TG 18:2_36:0

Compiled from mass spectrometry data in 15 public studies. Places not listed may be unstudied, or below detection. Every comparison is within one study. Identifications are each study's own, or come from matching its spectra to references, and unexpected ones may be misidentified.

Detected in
- blood plasma (Homo sapiens) — 4 studies
- liver (Mus musculus) — 2 studies
- blood serum (Bos taurus) — 1 study
- blood serum (Homo sapiens) — 1 study
- umbilical cord blood plasma (Homo sapiens) — 1 study
- MCF-7 cells (Homo sapiens) — 1 study
- T-47D cells (Homo sapiens) — 1 study
- A549 cells (Homo sapiens) — 1 study
- bone marrow-derived macrophages (Mus musculus) — 1 study
- liver tumor (Mus musculus) — 1 study
- blood plasma (Mus musculus) — 1 study
- white adipose tissue (Myotis lucifugus) — 1 study

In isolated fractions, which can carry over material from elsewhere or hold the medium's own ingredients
- SH-SY5Y cells, endolysosomes (Homo sapiens) — 1 study

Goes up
- long-chain triglyceride ketogenic diet vs control diet [plasma of mice bearing A375 human melanoma xenografts]: 6.7-fold (n=11)
- LCT-MCT ketogenic diet vs control diet [plasma of mice bearing A375 human melanoma xenografts]: 6.2-fold (n=10)
- long-chain triglyceride ketogenic diet vs control diet [plasma of mice bearing WM3000 human melanoma xenografts]: 6.5-fold (n=12)
- LCT-MCT ketogenic diet vs control diet [plasma of mice bearing WM3000 human melanoma xenografts]: 6.7-fold (n=12); this study has 2 more such comparisons
- acetylated LDL preload vs untreated [bone marrow-derived macrophages from male C57BL/6J mice]: 60-fold (n=4)
- TLR3 ligand (48 h) vs untreated [bone marrow-derived macrophages from male C57BL/6J mice]: 18-fold (n=4)
- TLR4 ligand (48 h) vs untreated [bone marrow-derived macrophages from male C57BL/6J mice]: 30-fold (n=4)
- TLR3 ligand (48 h) vs no ligand, both preloaded with acetylated LDL [bone marrow-derived macrophages from male C57BL/6J mice]: 2.5-fold (n=4); this study has 2 more such comparisons
- TLR3 ligand (24 h) vs untreated [bone marrow-derived macrophages differentiated in culture from C57BL/6J mice]: 3.6-fold (n=4)
- TLR4 ligand (24 h) vs untreated [bone marrow-derived macrophages differentiated in culture from C57BL/6J mice]: 3.5-fold (n=4)
- TLR3 ligand (48 h) vs untreated [bone marrow-derived macrophages differentiated in culture from C57BL/6J mice]: 14-fold (n=4)
- TLR4 ligand (48 h) vs untreated [bone marrow-derived macrophages differentiated in culture from C57BL/6J mice]: 9.6-fold (n=4)
- TLR7 ligand (48 h) vs untreated [bone marrow-derived macrophages differentiated in culture from C57BL/6J mice]: 1.6-fold (n=4)
- TLR3 ligand (48 h) vs untreated [bone marrow-derived macrophages from C57BL/6J mice]: 26-fold (n=4)
- TLR4 ligand (48 h) vs untreated [bone marrow-derived macrophages from C57BL/6J mice]: 12-fold (n=4)
- TLR7 ligand (48 h) vs untreated [bone marrow-derived macrophages from C57BL/6J mice]: 4.4-fold (n=4)
- TLR9 ligand (48 h) vs untreated [bone marrow-derived macrophages from C57BL/6J mice]: 1.8-fold (n=4)
- TLR4 ligand (48 h) vs untreated, in MyD88 knockout [bone marrow-derived macrophages from C57BL/6J mice]: 2.1-fold (n=4)
- TLR3 ligand vs untreated [bone marrow-derived macrophages from C57BL/6J mice, wild-type]: 9.2-fold (n=4)
- TLR4 ligand vs untreated [bone marrow-derived macrophages from C57BL/6J mice, wild-type]: 3.3-fold (n=4)
- TLR4 ligand plus interferon-gamma vs untreated [bone marrow-derived macrophages from C57BL/6J mice, wild-type]: 14-fold (n=4)
- TLR4 ligand plus interferon-gamma vs untreated, in IFNAR knockout cells [bone marrow-derived macrophages from C57BL/6J mice, IFNAR knockout]: 8-fold (n=4)
- giredestrant (1 nM, 7 days) vs DMSO [human MCF-7 breast cancer cells]: 2.4-fold (n=4)
- palbociclib (200 nM, 7 days) vs DMSO [human MCF-7 breast cancer cells]: 1.7-fold (n=4)
- giredestrant plus palbociclib (7 days) vs DMSO [human MCF-7 breast cancer cells]: 7.3-fold (n=4)